**Protein content of wild-type baker's yeast cells [1-354 of 2834]**

This is the proteome of wild-type Saccharomyces cerevisiae, measured as the control strain for a knockout screen of RNA-binding proteins. Whole-cell lysates were quantified by label-free mass spectrometry after in-gel LysC digestion.

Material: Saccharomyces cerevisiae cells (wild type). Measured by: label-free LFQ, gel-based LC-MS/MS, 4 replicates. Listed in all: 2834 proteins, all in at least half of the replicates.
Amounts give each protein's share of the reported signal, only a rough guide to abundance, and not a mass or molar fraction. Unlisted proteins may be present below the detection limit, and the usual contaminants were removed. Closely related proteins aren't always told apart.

1. Enolase 2 (ENO2) [P00925] | 2.6%
2. Pyruvate decarboxylase isozyme 1 (PDC1) [P06169] | 2.1%
3. Glyceraldehyde-3-phosphate dehydrogenase 3 (TDH3) [P00359] | 1.7%
4. Phosphoglycerate kinase (PGK1) [P00560] | 1.7%
5. Pyruvate kinase 1 (CDC19) [P00549] | 1.5%
6. Alcohol dehydrogenase 1 (ADH1) [P00330] | 1.5%
7. Fructose-bisphosphate aldolase (FBA1) [P14540] | 1.4%
8. Phosphoglycerate mutase 1 (GPM1) [P00950] | 1.4%
9. Elongation factor 1-alpha (TEF1) [P02994] | 1.3%
10. Elongation factor 2 (EFT1) [P32324] | 1.2%
11. ATP-dependent molecular chaperone HSC82 (HSC82) [P15108] | 1%
12. Ribosome-associated molecular chaperone SSB2 (SSB2) [P40150] | 1%
13. Heat shock protein SSA2 (SSA2) [P10592] | 1%
14. Large ribosomal subunit protein uL3 (RPL3) [P14126] | 0.99%
15. RP5 (YHR203C) | 0.9%
16. Large ribosomal subunit protein uL30B (RPL7B) [Q12213] | 0.82%
17. RPL2B SGDID:S000001280, Chr IX from 316768-316771,317172-317932, Genome Release 64-2-1, Verified ORF, Ribosomal 60S subunit protein L2B (YFR031C-A) | 0.81%
18. Glucose-6-phosphate isomerase (PGI1) [P12709] | 0.8%
19. Elongation factor 3A (YEF3) [P16521] | 0.74%
20. Small ribosomal subunit protein eS1B (RPS1B) [P23248] | 0.72%
21. Large ribosomal subunit protein eL8B (RPL8B) [P29453] | 0.7%
22. Fatty acid synthase subunit alpha (FAS2) [P19097] | 0.64%
23. Heat shock protein homolog SSE1 (SSE1) [P32589] | 0.62%
24. Magnesium-activated aldehyde dehydrogenase, cytosolic (ALD6) [P54115] | 0.61%
25. RPL19A SGDID:S000002156, Chr II from 414753-414186,415261-415260, Genome Release 64-2-1, reverse complement, Verified ORF, Ribosomal 60S subunit protein L19A (YBR084C-A) | 0.58%
26. Small ribosomal subunit protein uS4B (RPS9B) [P05755] | 0.56%
27. Fatty acid synthase subunit beta (FAS1) [P07149] | 0.56%
28. RP9 (YBR181C) | 0.54%
29. YML026C | 0.51%
30. Large ribosomal subunit protein uL6B (RPL9B) [P51401] | 0.5%
31. Large ribosomal subunit protein eL21A (RPL21A) [Q02753] | 0.49%
32. Multifunctional protein URA2 (URA2) [P07259] | 0.49%
33. YIL069C | 0.48%
34. Large ribosomal subunit protein uL22A (RPL17A) [P05740] | 0.48%
35. Triosephosphate isomerase (TPI1) [P00942] | 0.47%
36. Large ribosomal subunit protein eL13B (RPL13B) [P40212] | 0.47%
37. Ketol-acid reductoisomerase, mitochondrial (ILV5) [P06168] | 0.46%
38. 5-methyltetrahydropteroyltriglutamate--homocysteine methyltransferase (MET6) [P05694] | 0.46%
39. Large ribosomal subunit protein uL24B (RPL26B) [P53221] | 0.46%
40. Large ribosomal subunit protein uL10 (RPP0) [P05317] | 0.46%
41. V-type proton ATPase catalytic subunit A (VMA1) [P17255] | 0.45%
42. Large ribosomal subunit protein uL16 (RPL10) [P41805] | 0.45%
43. Large ribosomal subunit protein uL4A (RPL4A) [P10664] | 0.45%
44. Small ribosomal subunit protein eS19A (RPS19A) [P07280] | 0.44%
45. RPL1A SGDID:S000006141, Chr XVI from 135790-136443, Genome Release 64-2-1, Verified ORF, Ribosomal 60S subunit protein L1A (YGL135W) | 0.42%
46. Small ribosomal subunit protein eS7B (RPS7B) [P48164] | 0.41%
47. Small ribosomal subunit protein eS7A (RPS7A) [P26786] | 0.41%
48. Large ribosomal subunit protein uL15 (RPL28) [P02406] | 0.4%
49. ATP-dependent 6-phosphofructokinase subunit alpha (PFK1) [P16861] | 0.4%
50. Transketolase 1 (TKL1) [P23254] | 0.39%
51. Large ribosomal subunit protein eL27A (RPL27A/RPL27B) [P0C2H6] | 0.39%
52. Serine hydroxymethyltransferase, cytosolic (SHM2) [P37291] | 0.39%
53. Small ribosomal subunit protein uS5 (RPS2) [P25443] | 0.38%
54. Small ribosomal subunit protein eS17A (RPS17A/RPS17B) [P02407] | 0.38%
55. Large ribosomal subunit protein uL5B (RPL11B/RPL11A) [Q3E757] | 0.37%
56. Small ribosomal subunit protein RACK1 (ASC1) [P38011] | 0.37%
57. Small ribosomal subunit protein eS12 (RPS12) [P48589] | 0.36%
58. Large ribosomal subunit protein eL15A (RPL15A) [P05748] | 0.35%
59. Glycerol-1-phosphate phosphohydrolase 1 (GPP1) [P41277] | 0.35%
60. Adenosylhomocysteinase (SAH1) [P39954] | 0.35%
61. Import motor subunit, mitochondrial (SSC1) [P0CS90] | 0.34%
62. RPS11A SGDID:S000002432, Chr IV from 491515-491559,491899-492324, Genome Release 64-2-1, Verified ORF, Protein component of the small (40S) ribosomal subunit (YDR025W) | 0.34%
63. Hexokinase-2 (HXK2) [P04807] | 0.33%
64. Enolase 1 (ENO1) [P00924] | 0.33%
65. RPL12A SGDID:S000000780, Chr V from 53218-52721, Genome Release 64-2-1, reverse complement, Verified ORF, Ribosomal 60S subunit protein L12A (YDR418W) | 0.33%
66. Phosphoribosylformylglycinamidine synthase (ADE6) [P38972] | 0.33%
67. Large ribosomal subunit protein eL33B (RPL33B) [P41056] | 0.32%
68. Polyadenylate-binding protein, cytoplasmic and nuclear (PAB1) [P04147] | 0.32%
69. Mannose-1-phosphate guanyltransferase (PSA1) [P41940] | 0.32%
70. Large ribosomal subunit protein uL23 (RPL25) [P04456] | 0.31%
71. Transposon Ty1-JR2 Gag-Pol polyprotein (TY1B-JR2) [P47100] | 0.31%
72. Small ribosomal subunit protein uS10 (RPS20) [P38701] | 0.3%
73. Bifunctional purine biosynthesis protein ADE17 (ADE17) [P38009] | 0.3%
74. Large ribosomal subunit protein eL32 (RPL32) [P38061] | 0.3%
75. Aconitate hydratase, mitochondrial (ACO1) [P19414] | 0.3%
76. Large ribosomal subunit protein uL13B (RPL16B) [P26785] | 0.3%
77. Heat shock protein 60, mitochondrial (HSP60) [P19882] | 0.29%
78. Inorganic pyrophosphatase (IPP1) [P00817] | 0.29%
79. Small ribosomal subunit protein uS7 (RPS5) [P26783] | 0.28%
80. Large ribosomal subunit protein eL24B (RPL24B) [P24000] | 0.28%
81. Cystathionine beta-synthase (CYS4) [P32582] | 0.28%
82. Protein SCP160 (SCP160) [P06105] | 0.28%
83. Alanine--tRNA ligase, mitochondrial (ALA1) [P40825] | 0.27%
84. RPL35A SGDID:S000002350, Chr IV from 117664-117666,118158-118517, Genome Release 64-2-1, Verified ORF, Ribosomal 60S subunit protein L35A (YDL191W) | 0.27%
85. Glutamate--tRNA ligase, cytoplasmic (GUS1) [P46655] | 0.27%
86. Leucine--tRNA ligase, cytoplasmic (CDC60) [P26637] | 0.27%
87. Large ribosomal subunit protein eL14A (RPL14A) [P36105] | 0.26%
88. Small ribosomal subunit protein eS25A (RPS25A) [Q3E792] | 0.26%
89. Suppressor protein STM1 (STM1) [P39015] | 0.26%
90. Heat shock protein STI1 (STI1) [P15705] | 0.26%
91. RPS8B SGDID:S000000904, Chr V from 363100-363702, Genome Release 64-2-1, Verified ORF, Protein component of the small (40S) ribosomal subunit (YBL072C) | 0.26%
92. Acetyl-CoA carboxylase (ACC1) [Q00955] | 0.26%
93. RPS16A SGDID:S000004751, Chr XIII from 551928-551951,552496-552903, Genome Release 64-2-1, Verified ORF, Protein component of the small (40S) ribosomal subunit (YMR143W) | 0.25%
94. Valine--tRNA ligase, mitochondrial (VAS1) [P07806] | 0.25%
95. Peptidyl-prolyl cis-trans isomerase (CPR1) [P14832] | 0.25%
96. S-adenosylmethionine synthase 1 (SAM1) [P10659] | 0.24%
97. Elongation factor 1-beta (EFB1) [P32471] | 0.24%
98. Large ribosomal subunit protein eL31A (RPL31A) [P0C2H8] | 0.24%
99. Small ribosomal subunit protein uS3 (RPS3) [P05750] | 0.24%
100. Large ribosomal subunit protein eL34B (RPL34B) [P40525] | 0.24%
101. ATP-dependent 6-phosphofructokinase subunit beta (PFK2) [P16862] | 0.24%
102. Actin (ACT1) [P60010] | 0.24%
103. C-1-tetrahydrofolate synthase, cytoplasmic (ADE3) [P07245] | 0.23%
104. Ribosome-associated complex subunit SSZ1 (SSZ1) [P38788] | 0.23%
105. ATP-dependent RNA helicase eIF4A (TIF1) [P10081] | 0.23%
106. Elongation factor 1-gamma 2 (TEF4) [P36008] | 0.23%
107. YPR132W | 0.23%
108. Peroxiredoxin AHP1 (AHP1) [P38013] | 0.23%
109. Isoleucine--tRNA ligase, cytoplasmic (ILS1) [P09436] | 0.22%
110. Large ribosomal subunit protein eL6B (RPL6B) [P05739] | 0.22%
111. Dihydroorotate dehydrogenase (fumarate) (URA1) [P28272] | 0.22%
112. Plasma membrane ATPase 1 (PMA1/PMA2) [P05030] | 0.21%
113. Glycine--tRNA ligase 1, mitochondrial (GRS1) [P38088] | 0.21%
114. Dihydroxy-acid dehydratase, mitochondrial (ILV3) [P39522] | 0.2%
115. NADP-specific glutamate dehydrogenase 1 (GDH1) [P07262] | 0.2%
116. Lysine--tRNA ligase, cytoplasmic (KRS1) [P15180] | 0.2%
117. Large ribosomal subunit protein eL38 (RPL38) [P49167] | 0.2%
118. Asparagine synthetase [glutamine-hydrolyzing] 2 (ASN2) [P49090] | 0.2%
119. Adenylosuccinate lyase (ADE13) [Q05911] | 0.2%
120. 6-phosphogluconate dehydrogenase, decarboxylating 1 (GND1) [P38720] | 0.2%
121. Small ribosomal subunit protein uS11A (RPS14A) [P06367] | 0.19%
122. Small ribosomal subunit protein uS15 (RPS13) [P05756] | 0.19%
123. Endoplasmic reticulum chaperone BiP (KAR2) [P16474] | 0.19%
124. ATP-dependent RNA helicase SUB2 (SUB2) [Q07478] | 0.19%
125. Heat shock protein 104 (HSP104) [P31539] | 0.19%
126. Threonine synthase (THR4) [P16120] | 0.19%
127. Small ribosomal subunit protein eS27A (RPS27A/RPS27B) [P35997] | 0.19%
128. Obg-like ATPase 1 (OLA1) [P38219] | 0.19%
129. Putative proline--tRNA ligase YHR020W (YHR020W) [P38708] | 0.18%
130. V-type proton ATPase subunit B (VMA2) [P16140] | 0.18%
131. RPL18A SGDID:S000005480, Chr XV from 93843-93395,94402-94291, Genome Release 64-2-1, reverse complement, Verified ORF, Ribosomal 60S subunit protein L18A (YOL120C) | 0.18%
132. ATP synthase subunit alpha, mitochondrial (ATP1) [P07251] | 0.18%
133. Serine--tRNA ligase, cytoplasmic (SES1) [P07284] | 0.18%
134. Large ribosomal subunit protein uL18 (RPL5) [P26321] | 0.18%
135. Homoserine dehydrogenase (HOM6) [P31116] | 0.18%
136. Cell division control protein 48 (CDC48) [P25694] | 0.18%
137. Ubiquitin-ribosomal protein eS31 fusion protein (RPS31) [P05759] | 0.18%
138. GMP synthase [glutamine-hydrolyzing] (GUA1) [P38625] | 0.18%
139. Importin subunit beta-4 (KAP123) [P40069] | 0.18%
140. Ubiquitin-activating enzyme E1 1 (UBA1) [P22515] | 0.18%
141. Tryptophan synthase (TRP5) [P00931] | 0.17%
142. Aromatic/aminoadipate aminotransferase 1 (ARO8) [P53090] | 0.17%
143. 3-isopropylmalate dehydratase (LEU1) [P07264] | 0.17%
144. Small ribosomal subunit protein eS1A (RPS1A) [P33442] | 0.17%
145. Small ribosomal subunit protein uS19 (RPS15) [Q01855] | 0.17%
146. Aspartate--tRNA ligase, cytoplasmic (DPS1) [P04802] | 0.16%
147. Zuotin (ZUO1) [P32527] | 0.16%
148. Eukaryotic translation initiation factor 3 subunit A (RPG1) [P38249] | 0.16%
149. Multiprotein-bridging factor 1 (MBF1) [O14467] | 0.16%
150. RPL42A SGDID:S000005106, Chr XIV from 331322-331325,331838-332154, Genome Release 64-2-1, Verified ORF, Ribosomal 60S subunit protein L42A (YNL162W) | 0.16%
151. Methionine--tRNA ligase, cytoplasmic (MES1) [P00958] | 0.16%
152. Clathrin heavy chain (CHC1) [P22137] | 0.16%
153. GTP-binding nuclear protein GSP1/CNR1 (GSP1) [P32835] | 0.16%
154. Farnesyl pyrophosphate synthase (ERG20) [P08524] | 0.15%
155. Threonine--tRNA ligase, cytoplasmic (THS1) [P04801] | 0.15%
156. Transaldolase (TAL1) [P15019] | 0.15%
157. Small ribosomal subunit protein uS8B (RPS22B/RPS22A) [Q3E7Y3] | 0.15%
158. Histidine biosynthesis trifunctional protein (HIS4) [P00815] | 0.15%
159. Adenylate kinase (ADK1) [P07170] | 0.15%
160. Eukaryotic translation initiation factor 5A-1 (HYP2) [P23301] | 0.15%
161. Protein BMH1 (BMH1) [P29311] | 0.15%
162. Phosphoribosylaminoimidazole-succinocarboxamide synthase (ADE1) [P27616] | 0.15%
163. Nuclear segregation protein BFR1 (BFR1) [P38934] | 0.14%
164. Flavohemoprotein (YHB1) [P39676] | 0.14%
165. RPL23B SGDID:S000000919, Chr V from 396769-396810,397282-397653, Genome Release 64-2-1, Verified ORF, Ribosomal 60S subunit protein L23B (YBL087C) | 0.14%
166. Large ribosomal subunit protein eL22A (RPL22A) [P05749] | 0.14%
167. Large ribosomal subunit protein eL20B (RPL20B/RPL20A) [P0CX24] | 0.14%
168. Asparagine--tRNA ligase, cytoplasmic (DED81) [P38707] | 0.14%
169. Glutamine--tRNA ligase (GLN4) [P13188] | 0.14%
170. Small ribosomal subunit protein eS26A (RPS26A) [P39938] | 0.14%
171. Small ribosomal subunit protein eS28A (RPS28A/RPS28B) [Q3E7X9] | 0.14%
172. Arginine--tRNA ligase, cytoplasmic (YDR341C) [Q05506] | 0.14%
173. NADPH dehydrogenase 2 (OYE2) [Q03558] | 0.13%
174. Transcriptional modulator WTM1 (WTM1) [Q12363] | 0.13%
175. Cystathionine gamma-lyase (CYS3) [P31373] | 0.13%
176. Histone H2B.1 (HTB1/HTB2) [P02293] | 0.13%
177. Acetyl-CoA acetyltransferase (ERG10) [P41338] | 0.13%
178. Phospho-2-dehydro-3-deoxyheptonate aldolase, tyrosine-inhibited (ARO4) [P32449] | 0.13%
179. Phenylalanine--tRNA ligase alpha subunit (FRS2) [P15625] | 0.13%
180. Hexokinase-1 (HXK1) [P04806] | 0.13%
181. ATP-dependent RNA helicase DED1 (DED1) [P06634] | 0.13%
182. Protein MMF1, mitochondrial (MMF1) [P40185] | 0.13%
183. tRNA-aminoacylation cofactor ARC1 (ARC1) [P46672] | 0.13%
184. Thioredoxin reductase 1 (TRR1) [P29509] | 0.13%
185. eIF-2-alpha kinase activator GCN1 (GCN1) [P33892] | 0.13%
186. Peroxiredoxin TSA1 (TSA1) [P34760] | 0.13%
187. Large ribosomal subunit protein eL36B (RPL36B) [O14455] | 0.12%
188. Small ribosomal subunit protein uS2A (RPS0A) [P32905] | 0.12%
189. Aspartate aminotransferase, cytoplasmic (AAT2) [P23542] | 0.12%
190. Glyceraldehyde-3-phosphate dehydrogenase 1 (TDH1) [P00360] | 0.12%
191. Vacuolar transporter chaperone complex subunit 4 (VTC4) [P47075] | 0.12%
192. Hydroxymethylglutaryl-CoA synthase (ERG13) [P54839] | 0.12%
193. Cofilin (COF1) [Q03048] | 0.12%
194. Adenylosuccinate synthetase (ADE12) [P80210] | 0.12%
195. Translationally-controlled tumor protein homolog (TMA19) [P35691] | 0.12%
196. Phenylalanine--tRNA ligase beta subunit (FRS1) [P15624] | 0.12%
197. Pentafunctional AROM polypeptide (ARO1) [P08566] | 0.12%
198. Mannose-6-phosphate isomerase (PMI40) [P29952] | 0.12%
199. ABC transporter ATP-binding protein ARB1 (ARB1) [P40024] | 0.12%
200. Small ribosomal subunit protein eS21A (RPS21A/RPS21B) [P0C0V8] | 0.11%
201. Large ribosomal subunit protein eL8A (RPL8A) [P17076] | 0.11%
202. Branched-chain-amino-acid aminotransferase, mitochondrial (BAT1) [P38891] | 0.11%
203. Superoxide dismutase [Cu-Zn] (SOD1) [P00445] | 0.11%
204. Non-selective voltage-gated ion channel 1 (POR1) [P04840] | 0.11%
205. Tyrosine--tRNA ligase, cytoplasmic (TYS1) [P36421] | 0.11%
206. Small ribosomal subunit protein uS14A (RPS29A) [P41057] | 0.11%
207. Bifunctional purine biosynthetic protein ADE5,7 (ADE57) [P07244] | 0.1%
208. Aminopeptidase 2, mitochondrial (APE2) [P32454] | 0.1%
209. RPL43A SGDID:S000006247, Chr XVI from 654166-654167,654571-654847, Genome Release 64-2-1, Verified ORF, Ribosomal 60S subunit protein L43A (YPR043W) | 0.1%
210. Asparagine synthetase [glutamine-hydrolyzing] 1 (ASN1) [P49089] | 0.1%
211. ARS-binding factor 2, mitochondrial (ABF2) [Q02486] | 0.1%
212. Heat shock protein SSA1 (SSA1) [P10591] | 0.1%
213. Dihydrolipoyllysine-residue acetyltransferase component of pyruvate dehydrogenase complex, mitochondrial (LAT1) [P12695] | 0.1%
214. Large ribosomal subunit protein uL13A (RPL16A) [P26784] | 0.1%
215. Vacuolar protein sorting-associated protein 1 (VPS1) [P21576] | 0.1%
216. Ribonucleoside-diphosphate reductase small chain 2 (RNR4) [P49723] | 0.1%
217. Sterol 24-C-methyltransferase ERG6 (ERG6) [P25087] | 0.1%
218. UTP--glucose-1-phosphate uridylyltransferase (UGP1) [P32861] | 0.099%
219. Adenosine kinase (ADO1) [P47143] | 0.099%
220. Pyruvate carboxylase 2 (PYC2) [P32327] | 0.098%
221. V-type proton ATPase subunit E (VMA4) [P22203] | 0.095%
222. Vacuolar transporter chaperone 3 complex subunit 3 (VTC3) [Q02725] | 0.095%
223. Glutamate synthase [NADH] (GLT1) [Q12680] | 0.095%
224. ATP synthase subunit beta, mitochondrial (ATP2) [P00830] | 0.094%
225. Inosine-5'-monophosphate dehydrogenase 3 (IMD3) [P50095] | 0.094%
226. Cys-Gly metallodipeptidase DUG1 (DUG1) [P43616] | 0.094%
227. NADP-dependent 3-hydroxy acid dehydrogenase (YMR226C) [Q05016] | 0.094%
228. Ornithine aminotransferase (CAR2) [P07991] | 0.094%
229. Polyol phosphate phosphatase PYP1 (PYP1) [P53981] | 0.093%
230. Isocitrate dehydrogenase [NADP], mitochondrial (IDP1) [P21954] | 0.092%
231. CTP synthase 1 (URA7) [P28274] | 0.092%
232. Aspartate-semialdehyde dehydrogenase (HOM2) [P13663] | 0.092%
233. Serine hydroxymethyltransferase, mitochondrial (SHM1) [P37292] | 0.092%
234. Small glutamine-rich tetratricopeptide repeat-containing protein 2 (SGT2) [Q12118] | 0.091%
235. Large ribosomal subunit protein eL30 (RPL30) [P14120] | 0.09%
236. DNA-directed RNA polymerase I subunit RPA190 (RPA190) [P10964] | 0.09%
237. Clustered mitochondria protein 1 (CLU1) [Q03690] | 0.089%
238. Alcohol dehydrogenase 3, mitochondrial (ADH3) [P07246] | 0.089%
239. rRNA 2'-O-methyltransferase fibrillarin (NOP1) [P15646] | 0.088%
240. Dihydrolipoyl dehydrogenase, mitochondrial (LPD1) [P09624] | 0.088%
241. T-complex protein 1 subunit gamma (CCT3) [P39077] | 0.087%
242. Histone H4 (HHF1) [P02309] | 0.087%
243. Glycerol-3-phosphate dehydrogenase [NAD(+)] 1 (GPD1) [Q00055] | 0.087%
244. Guanylate kinase (GUK1) [P15454] | 0.087%
245. Glutamine synthetase (GLN1) [P32288] | 0.085%
246. Eukaryotic translation initiation factor 2 subunit gamma (GCD11) [P32481] | 0.085%
247. Peptidyl-prolyl cis-trans isomerase CPR6 (CPR6) [P53691] | 0.085%
248. SRP-independent targeting protein 3 (PHO88) [P38264] | 0.084%
249. Fimbrin (SAC6) [P32599] | 0.084%
250. Phosphomannomutase (SEC53) [P07283] | 0.084%
251. Chorismate synthase ARO2 (ARO2) [P28777] | 0.084%
252. YOR182C | 0.083%
253. Acetolactate synthase catalytic subunit, mitochondrial (ILV2) [P07342] | 0.081%
254. Protein disulfide-isomerase (PDI1) [P17967] | 0.08%
255. Small ribosomal subunit protein uS2B (RPS0B) [P46654] | 0.079%
256. Protein transport protein SEC31 (SEC31) [P38968] | 0.078%
257. Deoxyhypusine synthase (DYS1) [P38791] | 0.078%
258. Actin-binding protein (ABP1) [P15891] | 0.077%
259. Long-chain-fatty-acid--CoA ligase 1 (FAA1) [P30624] | 0.077%
260. Acetyl-coenzyme A synthetase 2 (ACS2) [P52910] | 0.077%
261. ATP phosphoribosyltransferase (HIS1) [P00498] | 0.077%
262. 26S proteasome regulatory subunit RPN1 (RPN1) [P38764] | 0.076%
263. Pyruvate dehydrogenase E1 component subunit alpha, mitochondrial (PDA1) [P16387] | 0.076%
264. V-type proton ATPase subunit H (VMA13) [P41807] | 0.076%
265. Spermidine synthase SPE3 (SPE3) [Q12074] | 0.075%
266. Nucleolar protein 56 (NOP56) [Q12460] | 0.075%
267. T-complex protein 1 subunit delta (CCT4) [P39078] | 0.075%
268. Dihydroorotase (URA4) [P20051] | 0.074%
269. Sphingolipid long chain base-responsive protein LSP1 (LSP1) [Q12230] | 0.074%
270. Histone H2A.1 (HTA1/HTA2) [P04911] | 0.074%
271. Phosphoserine aminotransferase (SER1) [P33330] | 0.073%
272. 26S proteasome regulatory subunit RPN2 (RPN2) [P32565] | 0.073%
273. Ribonucleoside-diphosphate reductase large chain 1 (RNR1) [P21524] | 0.072%
274. Eukaryotic translation initiation factor 4E (CDC33) [P07260] | 0.072%
275. T-complex protein 1 subunit theta (CCT8) [P47079] | 0.072%
276. Eukaryotic translation initiation factor 2 subunit alpha (SUI2) [P20459] | 0.072%
277. Glyceraldehyde-3-phosphate dehydrogenase 2 (TDH2) [P00358] | 0.072%
278. Oxysterol-binding protein homolog 4 (KES1) [P35844] | 0.071%
279. SEC14 cytosolic factor (SEC14) [P24280] | 0.071%
280. RNA annealing protein YRA1 (YRA1) [Q12159] | 0.071%
281. Eukaryotic translation initiation factor 5 (TIF5) [P38431] | 0.071%
282. Thioredoxin-2 (TRX2) [P22803] | 0.071%
283. D-2-hydroxyglutarate--pyruvate transhydrogenase DLD3 (DLD3) [P39976] | 0.07%
284. Reticulon-like protein 1 (RTN1) [Q04947] | 0.069%
285. ADP,ATP carrier protein 2 (PET9) [P18239] | 0.069%
286. Cysteine--tRNA ligase (YNL247W) [P53852] | 0.069%
287. DNA-directed RNA polymerase II subunit RPB1 (RPO21) [P04050] | 0.068%
288. Multisite-specific tRNA:(cytosine-C(5))-methyltransferase (NCL1) [P38205] | 0.067%
289. Aminopeptidase Y (APE3) [P37302] | 0.067%
290. Eukaryotic translation initiation factor 3 subunit B (PRT1) [P06103] | 0.067%
291. rRNA biogenesis protein RRP5 (RRP5) [Q05022] | 0.067%
292. [NU+] prion formation protein 1 (NEW1) [Q08972] | 0.067%
293. 5'-3' exoribonuclease 1 (XRN1) [P22147] | 0.067%
294. Large ribosomal subunit protein eL37A (RPL37A) [P49166] | 0.066%
295. Eukaryotic initiation factor 4F subunit p150 (TIF4631) [P39935] | 0.066%
296. Small ribosomal subunit protein uS14B (RPS29B) [P41058] | 0.065%
297. Mitochondrial import receptor subunit TOM70 (TOM70) [P07213] | 0.065%
298. Glucose-6-phosphate 1-epimerase (YMR099C) [Q03161] | 0.064%
299. Mitochondrial protein import protein MAS5 (YDJ1) [P25491] | 0.064%
300. Protein APA1 (APA1) [P16550] | 0.064%
301. Coatomer subunit alpha (COP1) [P53622] | 0.063%
302. Protein GVP36 (GVP36) [P40531] | 0.063%
303. Saccharopepsin (PEP4) [P07267] | 0.063%
304. Protein BMH2 (BMH2) [P34730] | 0.063%
305. Large ribosomal subunit protein eL6A (RPL6A) [Q02326] | 0.063%
306. C-1-tetrahydrofolate synthase, mitochondrial (MIS1) [P09440] | 0.063%
307. Aldehyde dehydrogenase 5, mitochondrial (ALD5) [P40047] | 0.062%
308. Potassium-activated aldehyde dehydrogenase, mitochondrial (ALD4) [P46367] | 0.062%
309. Tryptophan--tRNA ligase, cytoplasmic (WRS1) [Q12109] | 0.061%
310. Pyrroline-5-carboxylate reductase (PRO3) [P32263] | 0.06%
311. Small ribosomal subunit protein eS10A (RPS10A/RPS10B) [Q08745] | 0.06%
312. 2-isopropylmalate synthase (LEU4) [P06208] | 0.06%
313. Dihydroxyacetone kinase 1 (DAK1) [P54838] | 0.059%
314. Adenylyl cyclase-associated protein (SRV2) [P17555] | 0.059%
315. Homocitrate synthase, cytosolic isozyme (LYS20) [P48570] | 0.058%
316. FK506-binding protein 1 (FPR1) [P20081] | 0.058%
317. Vacuolar transporter chaperone complex subunit 1 (VTC1) [P40046] | 0.057%
318. Translation initiation factor RLI1 (RLI1) [Q03195] | 0.057%
319. Eukaryotic peptide chain release factor subunit 1 (SUP45) [P12385] | 0.057%
320. Ran-specific GTPase-activating protein 1 (YRB1) [P41920] | 0.056%
321. Sphingolipid long chain base-responsive protein PIL1 (PIL1) [P53252] | 0.056%
322. Proteasome subunit beta type-5 (PRE2) [P30656] | 0.055%
323. Anthranilate synthase component 1 (TRP2) [P00899] | 0.054%
324. T-complex protein 1 subunit zeta (CCT6) [P39079] | 0.054%
325. Orotate phosphoribosyltransferase 1 (URA5) [P13298] | 0.054%
326. Nucleolar GTP-binding protein 1 (NOG1) [Q02892] | 0.054%
327. ATP-dependent molecular chaperone HSP82 (HSP82) [P02829] | 0.054%
328. T-complex protein 1 subunit epsilon (CCT5) [P40413] | 0.054%
329. Gamma-glutamyl phosphate reductase (PRO2) [P54885] | 0.054%
330. Exportin-1 (CRM1) [P30822] | 0.054%
331. Eukaryotic translation initiation factor 3 subunit I (TIF34) [P40217] | 0.053%
332. Low specificity L-threonine aldolase (GLY1) [P37303] | 0.053%
333. Large ribosomal subunit protein P2A (RPP2A) [P05319] | 0.052%
334. DNA-directed RNA polymerase I subunit RPA135 (RPA135) [P22138] | 0.052%
335. Ribonucleoside-diphosphate reductase small chain 1 (RNR2) [P09938] | 0.051%
336. Eukaryotic translation initiation factor 3 subunit C (NIP1) [P32497] | 0.051%
337. Coatomer subunit beta' (SEC27) [P41811] | 0.051%
338. Isocitrate dehydrogenase [NAD] subunit 2, mitochondrial (IDH2) [P28241] | 0.051%
339. Pyruvate dehydrogenase E1 component subunit beta, mitochondrial (PDB1) [P32473] | 0.051%
340. Nascent polypeptide-associated complex subunit beta-1 (EGD1) [Q02642] | 0.05%
341. Nicotinate phosphoribosyltransferase (NPT1) [P39683] | 0.05%
342. Histidine--tRNA ligase, mitochondrial (HTS1) [P07263] | 0.05%
343. Protein SIS1 (SIS1) [P25294] | 0.05%
344. 26S proteasome subunit RPT4 (RPT4) [P53549] | 0.049%
345. Nascent polypeptide-associated complex subunit alpha (EGD2) [P38879] | 0.049%
346. ATP-dependent RNA helicase DBP2 (DBP2) [P24783] | 0.048%
347. Endoplasmic reticulum transmembrane helix translocase (SPF1) [P39986] | 0.048%
348. NADP-dependent alcohol dehydrogenase 6 (ADH6) [Q04894] | 0.048%
349. 2-oxoglutarate dehydrogenase, mitochondrial (KGD1) [P20967] | 0.048%
350. T-complex protein 1 subunit eta (CCT7) [P42943] | 0.048%
351. Thioredoxin-1 (TRX1) [P22217] | 0.047%
352. Ran GTPase-activating protein 1 (RNA1) [P11745] | 0.047%
353. UDP-N-acetylglucosamine pyrophosphorylase (QRI1) [P43123] | 0.047%
354. Elongation factor 1-gamma 1 (CAM1) [P29547] | 0.046%

Among the most abundant proteins are the glycolytic and fermentative enzymes ENO2, PDC1, TDH3 and PGK1, together with the elongation factors TEF1 and EFT1, as expected for fermenting yeast. Cytosolic ribosomal proteins and the fatty acid synthase subunits FAS1 and FAS2 also rank highly.